# SAUSA300_1064, Transporter, TRAP family in Staphylococcus aureus [A0A0H2XFQ7]

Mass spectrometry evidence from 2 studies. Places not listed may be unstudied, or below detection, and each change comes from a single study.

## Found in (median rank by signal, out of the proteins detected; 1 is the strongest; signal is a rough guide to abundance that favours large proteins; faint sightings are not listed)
  cultured cells — rank 1200 of 1900 (2 studies, 1200 to 1300)

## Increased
  6 µM L15 (5 h) vs DMSO [Staphylococcus aureus USA300 Lac (JE2) cells]: 1.5-fold (n=4)
  16 h vs 3 h of growth [cells of Staphylococcus aureus USA300 LAC grown in TSB]: 1.6-fold (n=4)

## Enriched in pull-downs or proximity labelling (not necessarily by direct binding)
  6 µM L15 probe vs DMSO [Staphylococcus aureus USA300 Lac (JE2) cells, UV-irradiated, biotin-clicked and streptavidin-enriched]: 2.6-fold (n=4)